Transmembrane and coiled-coil domain-containing protein 3 (TMCO3) in Homo sapiens

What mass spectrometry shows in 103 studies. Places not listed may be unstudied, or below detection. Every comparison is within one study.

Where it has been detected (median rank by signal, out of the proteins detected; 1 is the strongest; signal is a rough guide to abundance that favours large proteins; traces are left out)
• proximal tubular epithelial cells  #1400 of 6400 (1 study)
• soleus muscle  #1400 of 5800 (1 study)
• fibroblasts  #1800 of 5700 (2 studies, 1200 to 2400)
• foreskin fibroblasts  #2300 of 7200 (1 study)
• valve interstitial cells  #2400 of 7600 (1 study)
• fibroblasts (Homo sapiens with Human betaherpesvirus 5)  #2500 of 6900 (1 study)
• ARPE-19 cells  #2900 of 8300 (1 study)
• BT-20 cells  #2900 of 8100 (1 study)
• HFFF2 cells  #2800 of 6700 (1 study)
• U-87 MG cells  #1800 of 2500 (1 study)
• Hs 578T cells  #2700 of 5800 (1 study)
• iPSC-derived astrocytes  #2900 of 6100 (2 studies, 2800 to 3000)
• kidney tubular epithelial cells  #3600 of 9200 (1 study)
• low-grade serous ovarian cancer cells  #2200 of 3400 (1 study)
• N/TERT-1 keratinocytes  #3200 of 6900 (1 study)
• placenta barrier model  #3300 of 7000 (1 study)
• coronary artery smooth muscle cells  #2600 of 4000 (1 study)
• SU.86.86 cells  #3600 of 7900 (1 study)
• BT-549 cells  #3400 of 7000 (1 study)
• T47D cells  #3400 of 6900 (1 study)
• IMR-90 cells  #3600 of 7500 (1 study)
• articular chondrocytes  #3500 of 7200 (1 study)
• MRC-5 cells  #3200 of 5900 (1 study)
• pancreatic tumor  #3800 of 8200 (2 studies, 3500 to 4100)
• MRC-5 cells (Homo sapiens with Simian adenovirus Y25 with Severe acute respiratory syndrome coronavirus 2)  #3200 of 5900 (1 study)
• renal proximal tubular epithelial cells  #3700 of 7500 (1 study)
• renal proximal tubular epithelial cells (Homo sapiens with BK polyomavirus)  #3800 of 7500 (1 study)
• skin fibroblasts  #3300 of 5700 (3 studies, 2000 to 4600)
• dermal microvascular endothelial cells  #3500 of 6500 (1 study)
• OVCAR-3 cells  #3700 of 7300 (1 study)
• TIG-3 cells  #3600 of 6700 (1 study)
• THP-1 macrophages  #3700 of 7100 (1 study)
• MDA-MB-231 cells  #3900 of 7300 (2 studies, 3200 to 4600)
• THP-1 macrophages (Homo sapiens with Vaccinia virus)  #3900 of 7200 (1 study)
• LM2 cells  #3800 of 7100 (1 study)
• blood outgrowth endothelial cells  #4200 of 8300 (1 study)
• HFFF-TERT fibroblasts (Homo sapiens with Vaccinia virus)  #3900 of 6900 (2 studies, 3900 to 4000)
• iPSC-derived cardiomyocytes  #4400 of 8600 (2 studies, 2000 to 6900)
• induced pluripotent stem cells  #4100 of 7200 (1 study)
• synovial membrane  #4000 of 7000 (1 study)
• 1BR3-hTERT cells  #4100 of 7400 (1 study)
• liver spheroids  #3700 of 5900 (1 study)
• hepatic stellate cells  #3900 of 6400 (1 study)
• U2OS cells  #4300 of 7700 (2 studies, 4000 to 4600)
• embryoid bodies  #4200 of 7200 (1 study)
• HT-29 cells  #4100 of 6800 (1 study)
• hTERT RPE-1 cells  #4200 of 7100 (1 study)
• iPSC-derived astrocytes (Homo sapiens with JC polyomavirus)  #4400 of 7600 (1 study)
• dermal fibroblasts  #4300 of 7200 (2 studies, 3400 to 5100)
• pericytes  #4100 of 6500 (1 study)
• liver endothelial cells  #4700 of 8400 (1 study)
• prostate cancer organoids  #4300 of 7100 (1 study)
• bronchial epithelial cells (Homo sapiens with Severe acute respiratory syndrome-related coronavirus)  #3800 of 5400 (1 study)
• mesangial cells  #4300 of 6800 (1 study)
• pericytes (Homo sapiens with Severe acute respiratory syndrome coronavirus 2)  #4200 of 6500 (1 study)
• cultured adipocytes  #4000 of 6000 (1 study)
• OV231 cells  #4500 of 7200 (1 study)
• A549 cells  #4700 of 8000 (3 studies, 4600 to 5700)
• colorectal cancer organoids  #4200 of 6200 (1 study)
• DAOY cells  #4500 of 7000 (1 study)
• pericytes (Homo sapiens with Human immunodeficiency virus 1 with Severe acute respiratory syndrome coronavirus 2)  #4300 of 6500 (1 study)
• midbrain organoids  #4200 of 6300 (1 study)
• A-498 cells  #4700 of 7400 (1 study)
• HUVEC  #4700 of 7500 (2 studies, 4300 to 5100)
• endothelial colony forming cells  #5000 of 8300 (1 study)
• cardiac endothelial cells  #5100 of 8400 (1 study)
• aortic endothelial cells  #5200 of 8600 (1 study)
• HFFF-TERT fibroblasts (Homo sapiens with human cytomegalovirus)  #4800 of 7300 (1 study)
• lung endothelial cells  #5100 of 8500 (1 study)
• kidney endothelial cells  #5200 of 8500 (1 study)
• osteoblasts  #4700 of 7100 (1 study)
• HFFF2 cells (Homo sapiens with Human betaherpesvirus 5)  #4700 of 6800 (1 study)
• NCI-H1568 cells  #4800 of 7200 (1 study)
• brain endothelial cells  #5400 of 8500 (1 study)
• MDA-MB-468 cells  #6000 of 11000 (1 study)
• Huh7 cells  #5700 of 9100 (2 studies, 4200 to 7100)
• iPSC-derived neural cells  #5600 of 8300 (1 study)
• HT-1080 cells  #5800 of 8900 (1 study)
• LS180 cells  #7100 of 11000 (1 study)

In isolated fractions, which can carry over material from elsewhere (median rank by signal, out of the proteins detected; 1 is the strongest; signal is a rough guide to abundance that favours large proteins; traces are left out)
• A549 cells, early endosomes (Homo sapiens with Influenza A virus)  #1800 of 7400 (1 study)
• glioblastoma cells, mitochondria-associated membranes  #2100 of 7500 (1 study)

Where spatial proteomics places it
• golgi apparatus  Flp-In 293 cells

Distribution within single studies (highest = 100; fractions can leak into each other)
• kidney cancer cell lines 100, central nervous system cancer cell lines 71, biliary tract cancer cell lines 69, thyroid cancer cells 56, down to haematopoietic and lymphoid cancer cell lines 13
• SK-BR-3 cells 100, HCC70 cells 81, HCC1937 cells 52, BT-549 cells 50, down to LCC2 cells 28
• HCC1419 cells 100, MDA-MB-157 cells 75, HCC1143 cells 72, T47D cells 57, down to MCF7 cells 32
• foreskin fibroblasts 100, embryoid bodies 35, induced pluripotent stem cells 31
• foreskin fibroblasts 100, embryoid bodies 49, embryonic stem cells 37
• COG-LL-355h cells 100, CCRF-SB cells 99, COG-LL-356h cells 91, NALL-1 cells 84, down to TANOUE cells 26
• SU.86.86 cells 100, TT cells 2, COR-L24 cells 1
• fractions of HEK293T cells: SEC61b-positive ER membrane vesicles 100, microsomes 31, whole 16

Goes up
• gefitinib (48 h) vs untreated, both with control siRNA, in human A431 epidermoid carcinoma cells: 1.4-fold (n=3)
• osteogenic induction for 14 days vs growth medium (day 0), mock control cells, in human ASC/TERT1 adipose-derived mesenchymal stem cells carrying an empty vector: 1.8-fold (n=3)
• EBV infection (28 days) vs uninfected, in primary B cells isolated from human peripheral blood and cultured: 2.1-fold (n=3)
• embryoid body differentiation vs undifferentiated stem cells, in embryoid bodies differentiated from human H9 embryonic stem cells vs human H9 embryonic stem cells: 1.3-fold (n=3)
• embryoid body differentiation vs undifferentiated stem cells, in embryoid bodies differentiated from human HS980 embryonic stem cells vs human HS980 embryonic stem cells: 1.6-fold (n=3)
• gefitinib-resistant HCC827/GR vs parental HCC827, in human HCC827 lung adenocarcinoma cells: quantified only in GR resistant (n=3)
• TGFB1 (10 ng/mL, 48 h) vs untreated, in human HCCLM3 hepatocellular carcinoma cells: 3.1-fold (n=3)
• PNPLA3-I148M vs wild-type PNPLA3, in human Hep3B hepatoma cells with endogenous PNPLA3 (HiBiT-tagged): 1.3-fold (n=8)
• day 4 vs day 0 of neuronal differentiation, in H9 human embryonic stem cells differentiating into induced neurons by NGN2 induction: 1.3-fold (n=2)
• day 6 vs day 0 of neuronal differentiation, in H9 human embryonic stem cells differentiating into induced neurons by NGN2 induction: 1.4-fold (n=2)
• day 8 vs day 0 of neuronal differentiation, in H9 human embryonic stem cells differentiating into induced neurons by NGN2 induction: 1.3-fold (n=2)
• day 4 of differentiation vs day 0 iPSCs, in human Ff-I01 iPSCs differentiated into hepatocyte-like cells in 2D culture: 1.7-fold (n=2)
• day 7 of differentiation vs day 0 iPSCs, in human Ff-I01 iPSCs differentiated into hepatocyte-like cells in 2D culture: 1.9-fold (n=3)
• day 9 of differentiation vs day 0 iPSCs, in human Ff-I01 iPSCs differentiated into hepatocyte-like cells in 2D culture: 1.7-fold (n=3)
• day 11 of differentiation vs day 0 iPSCs, in human Ff-I01 iPSCs differentiated into hepatocyte-like cells in 2D culture: 2.7-fold (n=3); this study has 3 more such comparisons
• palbociclib (7 days) vs DMSO, in serum-containing medium, in human MDA-MB-231 breast cancer cells: 1.6-fold (n=2)
• palbociclib (7 days) vs DMSO, serum-free medium for the last 24 h, in human MDA-MB-231 breast cancer cells: 1.5-fold (n=3)
• RMC-7977 (168 h) vs DMSO, in human PANC-1 pancreatic cancer cells: 2.4-fold (n=3)
• day 8 vs day 0 of neuronal induction, 2D culture, in human ReNcell neural stem cells differentiated into neurons: 1.9-fold (n=2)
• day 18 vs day 0 of neuronal induction, 2D culture, in human ReNcell neural stem cells differentiated into neurons: 1.4-fold (n=2)
• day 18 vs day 0 of neuronal induction, 3D culture, in human ReNcell neural stem cells differentiated into neurons: 1.4-fold (n=2)
• 48 h after enzymatic dissociation vs undissociated monolayer, in human induced pluripotent stem cell-derived retinal pigment epithelium monolayers: 1.4-fold (n=3)
• 2% DMSO vs N2B27 medium without DMSO, in human naive pluripotent stem cells differentiated in 2D culture toward trophectoderm: 1.7-fold

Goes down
• 22Rv1 prostate cancer cells vs benign RWPE-1 cells, both in MEM, in human 22Rv1 prostate cancer cells vs human RWPE-1 benign prostate epithelial cells: quantified only in RWPE-1 MEM (n=3)
• ancestral SARS-CoV-2 (7 days) vs not infected, in human Calu-3 lung adenocarcinoma cells: 1.3-fold (n=3)
• alpha variant SARS-CoV-2 (7 days) vs not infected, in human Calu-3 lung adenocarcinoma cells: 1.3-fold (n=3)
• polychromatophilic stage vs late basophilic stage, in FACS-sorted erythroid cells from in vitro differentiation of human CD34+ hematopoietic stem and progenitor cells: 4.3-fold (n=4)
• hypoxia (1% O2, 1 week) vs normoxia (21% O2), in human HEK293 wild-type cells: quantified only in Normoxia (n=3)
• narciclasine (24 h) vs DMSO, in human HMC3 microglial cells: 1.8-fold (n=3)
• iPSC 201B7 vs parental dermal fibroblasts, in human induced pluripotent stem cells 201B7 vs human dermal fibroblasts HDF1388 in culture: 6.6-fold (n=3)
• chronic BRAF-inhibitor resistant vs parental, both DMSO-treated, in human K029A melanoma cells: 1.6-fold (n=3)
• differentiation day 1 (24 h) vs proliferating myoblasts (day -1), in immortalized human KM155C25 skeletal muscle satellite cells: 1.7-fold (n=3)
• differentiation day 2 (48 h) vs proliferating myoblasts (day -1), in immortalized human KM155C25 skeletal muscle satellite cells: 1.7-fold (n=3)
• differentiation day 3 (72 h) vs proliferating myoblasts (day -1), in immortalized human KM155C25 skeletal muscle satellite cells: 1.8-fold (n=3)
• differentiation day 4 (96 h) vs proliferating myoblasts (day -1), in immortalized human KM155C25 skeletal muscle satellite cells: 1.8-fold (n=3)
• squamous cell carcinoma vs adenocarcinoma, in early-stage non-small cell lung cancer tumours: 1.3-fold (n=32)
• large cell neuroendocrine carcinoma vs adenocarcinoma, in early-stage non-small cell lung cancer tumours: 1.3-fold (n=10)
• IGF1 supplementation vs none, day 8 of differentiation, in primary human myotubes differentiated in culture from skeletal muscle myoblasts in serum-free medium: 1.6-fold (n=4)
• day 10 vs day 1 of differentiation, with IGF1, in primary human myotubes differentiated in culture from skeletal muscle myoblasts in serum-free medium: 1.6-fold (n=4)
• enlarged cells vs contact-inhibited cells, both in palbociclib for 6 days, in human RPE1 cells arrested in G1 with palbociclib: 1.4-fold (n=3)
• rosiglitazone vs DMSO (8 days), in in vitro differentiated human SGBS adipocytes: 2-fold (n=3)

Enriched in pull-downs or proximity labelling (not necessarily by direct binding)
• PLK1-3HA pull-down vs control pull-down, in anti-HA pull-downs from human cultured cells arrested in mitosis with nocodazole and treated with BI-2536: quantified only in PLK1-3HA (n=6)
• mEGFP-SEC22B pull-down vs mEGFP alone pull-down, in GFP-Trap pull-downs from lentivirally transduced human HUVECs: quantified only in SEC22B-GFP (n=3)

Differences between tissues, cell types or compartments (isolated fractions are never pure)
• late vs early endosomes, infected without amphotericin B, in Homo sapiens A549 cells: 3.2-fold lower (n=3)
• nucleus vs cytosol, resting cells, in Homo sapiens CD4+ T cells: 4.2-fold higher (n=3)
• membrane/organelle fraction vs cytosol, resting cells, in Homo sapiens CD4+ T cells: 3.8-fold higher (n=3)
• fibroblasts vs iPSCs, in Homo sapiens: 2.7-fold higher (n=3)
• foreskin fibroblasts vs H9 embryonic stem cells, in Homo sapiens: 2.7-fold higher (n=3)

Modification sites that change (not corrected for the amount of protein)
• S85 phosphorylation (Q6UWJ1): monkeypox virus infection (24 h) vs mock, in human foreskin fibroblast HFF-1 cells: 2.3-fold higher (n=5)